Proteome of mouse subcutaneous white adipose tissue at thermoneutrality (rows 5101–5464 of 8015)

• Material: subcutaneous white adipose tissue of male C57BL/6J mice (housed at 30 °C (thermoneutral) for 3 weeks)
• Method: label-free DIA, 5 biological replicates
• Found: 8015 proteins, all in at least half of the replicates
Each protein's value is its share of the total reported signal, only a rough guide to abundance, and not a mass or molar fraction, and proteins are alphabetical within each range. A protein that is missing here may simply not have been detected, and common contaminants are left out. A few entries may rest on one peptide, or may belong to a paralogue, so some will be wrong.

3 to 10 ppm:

| Symbol | Protein name |
| --- | --- |
| Aaas | Aladin |
| Abcc9 | ATP-binding cassette sub-family C member 9 |
| Ablim2 | Actin-binding LIM protein 2 |
| Adnp | Activity-dependent neuroprotector homeobox protein |
| Afg3l1 | Mitochondrial inner membrane m-AAA protease component AFG3L1 |
| Agmo | Alkylglycerol monooxygenase |
| Ahsa2 | Activator of 90 kDa heat shock protein ATPase homolog 2 |
| Alg10b | Dol-P-Glc:Glc(2)Man(9)GlcNAc(2)-PP-Dol alpha-1,2-glucosyltransferase |
| Alg11 | GDP-Man:Man(3)GlcNAc(2)-PP-Dol alpha-1,2-mannosyltransferase |
| Alg13 | UDP-N-acetylglucosamine transferase subunit ALG13 |
| Arhgap12 | Rho GTPase-activating protein 12 |
| Arhgap29 | Rho GTPase-activating protein 29 |
| Atf7ip | Activating transcription factor 7-interacting protein 1 |
| Atp1a4 | Sodium/potassium-transporting ATPase subunit alpha-4 |
| Atpaf1 | ATP synthase mitochondrial F1 complex assembly factor 1 |
| Atrx | Transcriptional regulator ATRX |
| Atxn2 | Ataxin-2 |
| Avil | Advillin |
| Avl9 | Late secretory pathway protein AVL9 homolog |
| Bag2 | BAG family molecular chaperone regulator 2 |
| Bcas1 | Breast carcinoma-amplified sequence 1 homolog |
| Bcl10 | B-cell lymphoma/leukemia 10 |
| Bcl2l1 | Bcl-2-like protein 1 |
| Bcl7b | B-cell CLL/lymphoma 7 protein family member B |
| Bloc1s3 | Biogenesis of lysosome-related organelles complex 1 subunit 3 |
| Bmp2k | BMP-2-inducible protein kinase |
| Brix1 | Ribosome biogenesis protein BRX1 homolog |
| Cadm1 | Cell adhesion molecule 1 |
| Calb1 | Calbindin |
| Cars2 | Probable cysteine--tRNA ligase, mitochondrial |
| Ccnk | Cyclin-K |
| Cct6b | T-complex protein 1 subunit zeta-2 |
| Cd19 | B-lymphocyte antigen CD19 |
| Cd274 | Programmed cell death 1 ligand 1 |
| Cd2bp2 | CD2 antigen cytoplasmic tail-binding protein 2 |
| Cd3d | T-cell surface glycoprotein CD3 delta chain |
| Cd3g | T-cell surface glycoprotein CD3 gamma chain |
| Cd6 | T-cell differentiation antigen CD6 |
| Cd8a | T-cell surface glycoprotein CD8 alpha chain |
| Cda | Cytidine deaminase |
| Cdc34 | Ubiquitin-conjugating enzyme E2 R1 |
| Cdk2ap1 | Cyclin-dependent kinase 2-associated protein 1 |
| Cep170 | Centrosomal protein of 170 kDa |
| Cfap36 | Cilia- and flagella-associated protein 36 |
| Ciao2a | Cytosolic iron-sulfur assembly component 2A |
| Ciao3 | Cytosolic iron-sulfur assembly component 3 |
| Cic | Protein capicua homolog |
| Clcn5 | H(+)/Cl(-) exchange transporter 5 |
| Clstn3 | Calsyntenin-3 |
| Cmip | C-Maf-inducing protein |
| Cnnm3 | Metal transporter CNNM3 |
| Cnot11 | CCR4-NOT transcription complex subunit 11 |
| Cnot7 | CCR4-NOT transcription complex subunit 7 |
| Cog3 | Conserved oligomeric Golgi complex subunit 3 |
| Cog8 | Conserved oligomeric Golgi complex subunit 8 |
| Coro2a | Coronin-2A |
| Coro6/Coro1c | Coronin-6 |
| Cox15 | Heme A synthase COX15 |
| Cr2 | Complement receptor type 2 |
| Crisp1 | Cysteine-rich secretory protein 1 |
| Cstf2t | Cleavage stimulation factor subunit 2 tau variant |
| Ctse | Cathepsin E |
| Cttnbp2nl | CTTNBP2 N-terminal-like protein |
| Cwc22 | Pre-mRNA-splicing factor CWC22 homolog |
| Cyp2d10/Cyp2d26 | Cytochrome P450 2D10 |
| Cyp2d26 | Cytochrome P450 2D26 |
| Cytip | Cytohesin-interacting protein |
| D17h6s53e | Uncharacterized protein C6orf47 homolog |
| Dapl1 | Death-associated protein-like 1 |
| Dcaf11 | DDB1- and CUL4-associated factor 11 |
| Dctpp1 | dCTP pyrophosphatase 1 |
| Dda1 | DET1- and DDB1-associated protein 1 |
| Ddr2 | Discoidin domain-containing receptor 2 |
| Ddrgk1 | DDRGK domain-containing protein 1 |
| Def6 | Differentially expressed in FDCP 6 |
| Dennd1a | DENN domain-containing protein 1A |
| Dennd6a | Protein DENND6A |
| Dgka | Diacylglycerol kinase alpha |
| Dhx32 | Putative pre-mRNA-splicing factor ATP-dependent RNA helicase DHX32 |
| Dhx36 | ATP-dependent DNA/RNA helicase DHX36 |
| Dip2a | Disco-interacting protein 2 homolog A |
| Dock5/Dock1 | Dedicator of cytokinesis protein 5 |
| Dok3 | Docking protein 3 |
| Dolpp1 | Dolichyldiphosphatase 1 |
| Drp2 | Dystrophin-related protein 2 |
| Dsp | Desmoplakin |
| Edc3 | Enhancer of mRNA-decapping protein 3 |
| Eef1akmt1 | EEF1A lysine methyltransferase 1 |
| Eef1akmt2 | EEF1A lysine methyltransferase 2 |
| Eef2k | Eukaryotic elongation factor 2 kinase |
| Efhc1 | EF-hand domain-containing protein 1 |
| Egln1 | Egl nine homolog 1 |
| Emg1 | Ribosomal RNA small subunit methyltransferase NEP1 |
| Emp2 | Epithelial membrane protein 2 |
| Epcam | Epithelial cell adhesion molecule |
| Erg | Transcriptional regulator ERG |
| Ergic2 | Endoplasmic reticulum-Golgi intermediate compartment protein 2 |
| Exoc6 | Exocyst complex component 6 |
| Fcrla | Fc receptor-like A |
| Fer | Tyrosine-protein kinase Fer |
| Fgd2 | FYVE, RhoGEF and PH domain-containing protein 2 |
| Fhl2 | Four and a half LIM domains protein 2 |
| Fmnl3 | Formin-like protein 3 |
| Fnbp1l | Formin-binding protein 1-like |
| Foxk1 | Forkhead box protein K1 |
| Frmd4a | FERM domain-containing protein 4A |
| FRRS1 | Ferric-chelate reductase 1 |
| Fyb1 | FYN-binding protein 1 |
| Fzd4 | Frizzled-4 |
| Gas1 | Growth arrest-specific protein 1 |
| Gas7 | Growth arrest-specific protein 7 |
| Gatad2a | Transcriptional repressor p66 alpha |
| Gde1 | Glycerophosphodiester phosphodiesterase 1 |
| Gemin5 | Gem-associated protein 5 |
| Gfod2 | Glucose-fructose oxidoreductase domain-containing protein 2 |
| Ghr | Growth hormone receptor |
| Gimap8 | GTPase IMAP family member 8 |
| Gipc1 | PDZ domain-containing protein GIPC1 |
| Gk | Glycerol kinase |
| Glyat | Glycine N-acyltransferase |
| Gnb5 | Guanine nucleotide-binding protein subunit beta-5 |
| Gng10 | Guanine nucleotide-binding protein G(I)/G(S)/G(O) subunit gamma-10 |
| Gpaa1 | GPI-anchor transamidase component GPAA1 |
| Gramd4 | GRAM domain-containing protein 4 |
| Grk6 | G protein-coupled receptor kinase 6 |
| Gstm7 | Glutathione S-transferase Mu 7 |
| Gtf3c5 | General transcription factor 3C polypeptide 5 |
| Gtpbp8 | GTP-binding protein 8 |
| Guf1 | Translation factor Guf1, mitochondrial |
| Habp2 | Factor VII-activating protease |
| Hacd1 | Very-long-chain (3R)-3-hydroxyacyl-CoA dehydratase 1 |
| Hebp2 | Heme-binding protein 2 |
| Heph | Hephaestin |
| Icmt | Protein-S-isoprenylcysteine O-methyltransferase |
| Iglc3 | Ig lambda-3 chain C region |
| Ik | Protein Red |
| Imp3 | U3 small nucleolar ribonucleoprotein protein IMP3 |
| Impact | Protein IMPACT |
| Ints10 | Integrator complex subunit 10 |
| Itga3 | Integrin alpha-3 |
| Itgal | Integrin alpha-L |
| Itgb7 | Integrin beta-7 |
| Kif13a | Kinesin-like protein KIF13A |
| Kif1b | Kinesin-like protein KIF1B |
| Klc4 | Kinesin light chain 4 |
| Kynu | Kynureninase |
| Lcn10 | Epididymal-specific lipocalin-10 |
| Ldlr | Low-density lipoprotein receptor |
| Leo1 | RNA polymerase-associated protein LEO1 |
| Lgals7 | Galectin-7 |
| Lin54 | Protein lin-54 homolog |
| Lin7a | Protein lin-7 homolog A |
| Ly86 | Lymphocyte antigen 86 |
| Ly9 | T-lymphocyte surface antigen Ly-9 |
| Lyz1 | Lysozyme C-1 |
| Map3k4 | Mitogen-activated protein kinase kinase kinase 4 |
| Mapt | Microtubule-associated protein tau |
| Max | Protein max |
| Mcm4 | DNA replication licensing factor MCM4 |
| Med30 | Mediator of RNA polymerase II transcription subunit 30 |
| Mef2c | Myocyte-specific enhancer factor 2C |
| Mfn1 | Mitofusin-1 |
| Mlf2 | Myeloid leukemia factor 2 |
| Morc2a | ATPase MORC2A |
| Mpeg1 | Macrophage-expressed gene 1 protein |
| Mrfap1 | MORF4 family-associated protein 1 |
| Mrpl1 | Large ribosomal subunit protein uL1m |
| Mrpl15 | Large ribosomal subunit protein uL15m |
| Mrpl21 | Large ribosomal subunit protein bL21m |
| Mrps15 | Small ribosomal subunit protein uS15m |
| Mrps17 | Small ribosomal subunit protein uS17m |
| Mrps2 | Small ribosomal subunit protein uS2m |
| Mrps21 | Small ribosomal subunit protein bS21m |
| Mrps35 | Small ribosomal subunit protein mS35 |
| Mrrf | Ribosome-recycling factor, mitochondrial |
| Msto1 | Protein misato homolog 1 |
| Mterf2 | Transcription termination factor 2, mitochondrial |
| Mthfs | 5-formyltetrahydrofolate cyclo-ligase |
| Mtres1 | Mitochondrial transcription rescue factor 1 |
| Mttp | Microsomal triglyceride transfer protein large subunit |
| Mvd | Diphosphomevalonate decarboxylase |
| Myo3b | Myosin-IIIb |
| Myorg | Myogenesis-regulating glycosidase |
| Nars2 | Asparaginyl-tRNA synthetase |
| Natd1 | Protein NATD1 |
| Nelfa | Negative elongation factor A |
| Nemp1 | Nuclear envelope integral membrane protein 1 |
| Nfatc2 | Nuclear factor of activated T-cells, cytoplasmic 2 |
| Nfkbib | NF-kappa-B inhibitor beta |
| Nkiras2 | NF-kappa-B inhibitor-interacting Ras-like protein 2 |
| Nop16 | Nucleolar protein 16 |
| Npr1 | Atrial natriuretic peptide receptor 1 |
| Nsun6 | tRNA (cytosine(72)-C(5))-methyltransferase NSUN6 |
| Ntan1 | Protein N-terminal asparagine amidohydrolase |
| Nubpl | Iron-sulfur cluster transfer protein NUBPL |
| Nudt18 | 8-oxo-dGDP phosphatase NUDT18 |
| Nxn | Nucleoredoxin |
| Nxt1 | NTF2-related export protein 1 |
| Obp1a | Odorant-binding protein 1a |
| Osbpl2 | Oxysterol-binding protein-related protein 2 |
| Otulin | Ubiquitin thioesterase otulin |
| P01629 | Ig kappa chain V-II region 2S1.3 |
| P10404 | MLV-related proviral Env polyprotein |
| P18525 | Ig heavy chain V region 5-84 |
| P33monox | Putative monooxygenase p33MONOX |
| Pah | Phenylalanine-4-hydroxylase |
| Pak1ip1 | p21-activated protein kinase-interacting protein 1 |
| Pank2/Pank3 | Pantothenate kinase 2, mitochondrial |
| Pank4 | 4'-phosphopantetheine phosphatase |
| Parp12 | Protein mono-ADP-ribosyltransferase PARP12 |
| Pars2 | Probable proline--tRNA ligase, mitochondrial |
| Pawr | PRKC apoptosis WT1 regulator protein |
| Pbld1 | Phenazine biosynthesis-like domain-containing protein 1 |
| Pcdhga4 | Protocadherin gamma-A4 |
| Pcp4l1 | Purkinje cell protein 4-like protein 1 |
| Pdcd2 | Programmed cell death protein 2 |
| Pdgfra | Platelet-derived growth factor receptor alpha |
| Pdxp | Chronophin |
| Phc3 | Polyhomeotic-like protein 3 |
| Phf2 | Lysine-specific demethylase PHF2 |
| Phka1 | Phosphorylase b kinase regulatory subunit alpha, skeletal muscle isoform |
| Phyhip | Phytanoyl-CoA hydroxylase-interacting protein |
| Pik3cb | Phosphatidylinositol 4,5-bisphosphate 3-kinase catalytic subunit beta isoform |
| Plekhm2 | Pleckstrin homology domain-containing family M member 2 |
| Pnpla6 | Patatin-like phospholipase domain-containing protein 6 |
| Polb | DNA polymerase beta |
| Pold2 | DNA polymerase delta subunit 2 |
| Polr1d | DNA-directed RNA polymerases I and III subunit RPAC2 |
| Polr3b | DNA-directed RNA polymerase III subunit RPC2 |
| Ppm1m | Protein phosphatase 1M |
| Ppp4r2 | Serine/threonine-protein phosphatase 4 regulatory subunit 2 |
| Ppwd1 | Peptidylprolyl isomerase domain and WD repeat-containing protein 1 |
| Prkdc | DNA-dependent protein kinase catalytic subunit |
| Prr12 | Proline-rich protein 12 |
| Prr33 | Proline-rich protein 33 |
| Ptcd1 | Pentatricopeptide repeat-containing protein 1, mitochondrial |
| Pum1 | Pumilio homolog 1 |
| Pus1 | Pseudouridylate synthase 1 homolog |
| Pus10 | tRNA pseudouridine synthase Pus10 |
| Pus7 | Pseudouridylate synthase 7 homolog |
| Pwp1 | Periodic tryptophan protein 1 homolog |
| Q5EBG8 | Uncharacterized protein C1orf50 homolog |
| Qprt | Nicotinate-nucleotide pyrophosphorylase [carboxylating] |
| Qrich1 | Transcriptional regulator QRICH1 |
| Rab27a | Ras-related protein Rab-27A |
| Rars2 | Probable arginine--tRNA ligase, mitochondrial |
| Rasgrp2 | RAS guanyl-releasing protein 2 |
| Rbfox2 | RNA binding protein fox-1 homolog 2 |
| Rbm38 | RNA-binding protein 38 |
| Rbm7 | RNA-binding protein 7 |
| Rbsn | Rabenosyn-5 |
| Rcbtb2 | RCC1 and BTB domain-containing protein 2 |
| Reep3 | Receptor expression-enhancing protein 3 |
| Reg3b | Regenerating islet-derived protein 3-beta |
| Retnlg | Resistin-like gamma |
| Retreg2 | Reticulophagy regulator 2 |
| Rex1bd | Required for excision 1-B domain-containing protein |
| Rgs7 | Regulator of G-protein signaling 7 |
| Rhbdd2 | Rhomboid domain-containing protein 2 |
| Ring1/Rnf2 | E3 ubiquitin-protein ligase RING1 |
| Ripor1 | Rho family-interacting cell polarization regulator 1 |
| Rnaseh2a | Ribonuclease H2 subunit A |
| Rnf17 | RING finger protein 17 |
| Rnf2 | E3 ubiquitin-protein ligase RING2 |
| Rnf40 | E3 ubiquitin-protein ligase BRE1B |
| Rpp30 | Ribonuclease P protein subunit p30 |
| Rprd1a/Rprd1b | Regulation of nuclear pre-mRNA domain-containing protein 1A |
| Rprd2 | Regulation of nuclear pre-mRNA domain-containing protein 2 |
| Rrm1 | Ribonucleoside-diphosphate reductase large subunit |
| Rusf1 | RUS family member 1 |
| Scyl3 | Protein-associating with the carboxyl-terminal domain of ezrin |
| Sdcbp | Syntenin-1 |
| Sdsl | Serine dehydratase-like |
| Selenbp2 | Selenium-binding protein 2 |
| Selenom | Selenoprotein M |
| Selenos | Selenoprotein S |
| Sema4b | Semaphorin-4B |
| Senp7 | Sentrin-specific protease 7 |
| Sestd1 | SEC14 domain and spectrin repeat-containing protein 1 |
| Sharpin | Sharpin |
| Shoc2 | Leucine-rich repeat protein SHOC-2 |
| Shprh | E3 ubiquitin-protein ligase SHPRH |
| Shtn1 | Shootin-1 |
| Skap1 | Src kinase-associated phosphoprotein 1 |
| Slc12a9 | Solute carrier family 12 member 9 |
| Slc25a17 | Peroxisomal membrane protein PMP34 |
| Slc25a19 | Mitochondrial thiamine pyrophosphate carrier |
| Slc25a42 | Mitochondrial coenzyme A transporter SLC25A42 |
| Slc33a1 | Acetyl-coenzyme A transporter 1 |
| Slc35b1 | Solute carrier family 35 member B1 |
| Slco2b1 | Solute carrier organic anion transporter family member 2B1 |
| Smcr8 | Guanine nucleotide exchange protein SMCR8 |
| Smndc1 | Survival of motor neuron-related-splicing factor 30 |
| Smpd4 | Sphingomyelin phosphodiesterase 4 |
| Smug1 | Single-strand selective monofunctional uracil DNA glycosylase |
| Snx15 | Sorting nexin-15 |
| Snx7 | Sorting nexin-7 |
| Sorl1 | Sortilin-related receptor |
| Sowahc | Ankyrin repeat domain-containing protein SOWAHC |
| Sp1 | Transcription factor Sp1 |
| Sp110 | Sp110 nuclear body protein |
| Spin1 | Spindlin-1 |
| Sqle | Squalene monooxygenase |
| Srr | Serine racemase |
| Srxn1 | Sulfiredoxin-1 |
| St3gal6 | Type 2 lactosamine alpha-2,3-sialyltransferase |
| Stk11ip | Serine/threonine-protein kinase 11-interacting protein |
| Stk16 | Serine/threonine-protein kinase 16 |
| Stk17b | Serine/threonine-protein kinase 17B |
| Sult2a8 | Sulfotransferase 2A8 |
| Surf6 | Surfeit locus protein 6 |
| Synpo2l/Synpo2 | Synaptopodin 2-like protein |
| Synrg | Synergin gamma |
| Syp | Synaptophysin |
| Tamm41 | Phosphatidate cytidylyltransferase, mitochondrial |
| Tanc2 | Protein TANC2 |
| Tapt1 | Transmembrane anterior posterior transformation protein 1 |
| Tatdn1 | Deoxyribonuclease TATDN1 |
| Tbc1d10b | TBC1 domain family member 10B |
| Tbxas1 | Thromboxane-A synthase |
| Tfip11 | Tuftelin-interacting protein 11 |
| Themis | Protein THEMIS |
| Timm10b | Mitochondrial import inner membrane translocase subunit Tim10 B |
| Tmem106b | Transmembrane protein 106B |
| Tmem45b | Transmembrane protein 45B |
| Tomm40l | Mitochondrial import receptor subunit TOM40B |
| Tp53rkb | EKC/KEOPS complex subunit Tp53rkb |
| Trim14 | Tripartite motif-containing protein 14 |
| Trim16 | Tripartite motif-containing protein 16 |
| Trim33 | E3 ubiquitin-protein ligase TRIM33 |
| Trim56 | E3 ubiquitin-protein ligase TRIM56 |
| Trit1 | tRNA dimethylallyltransferase |
| Trmt10c | tRNA methyltransferase 10 homolog C |
| Tsen34 | tRNA-splicing endonuclease subunit Sen34 |
| Tubgcp2 | Gamma-tubulin complex component 2 |
| Tvp23b | Golgi apparatus membrane protein TVP23 homolog B |
| Txlng | Gamma-taxilin |
| Ubap2 | Ubiquitin-associated protein 2 |
| Ube2q1 | Ubiquitin-conjugating enzyme E2 Q1 |
| Ube3c | Ubiquitin-protein ligase E3C |
| Uevld | Ubiquitin-conjugating enzyme E2 variant 3 |
| Upp1 | Uridine phosphorylase 1 |
| Uroc1 | Urocanate hydratase |
| Usf1 | Upstream stimulatory factor 1 |
| Usp25 | Ubiquitin carboxyl-terminal hydrolase 25 |
| Usp40 | Ubiquitin carboxyl-terminal hydrolase 40 |
| Wac | WW domain-containing adapter protein with coiled-coil |
| Wbp11 | WW domain-binding protein 11 |
| Wdfy2 | WD repeat and FYVE domain-containing protein 2 |
| Wdr12 | Ribosome biogenesis protein WDR12 |
| Wdr7 | WD repeat-containing protein 7 |
| Wfs1 | Wolframin |
| Wls | Protein wntless homolog |
| Wtip/Ajuba/Limd1 | Wilms tumor protein 1-interacting protein |
| Xpo5 | Exportin-5 |
| Xrn1 | 5'-3' exoribonuclease 1 |
| Yars2 | Tyrosine--tRNA ligase, mitochondrial |
| Yif1b | Protein YIF1B |
| Yipf1 | Protein YIPF1 |
| Zbtb14 | Zinc finger and BTB domain-containing protein 14 |
| Zc3h18 | Zinc finger CCCH domain-containing protein 18 |
| Zmym3 | Zinc finger MYM-type protein 3 |
| Znf512 | Zinc finger protein 512 |
| Znf638 | Zinc finger protein 638 |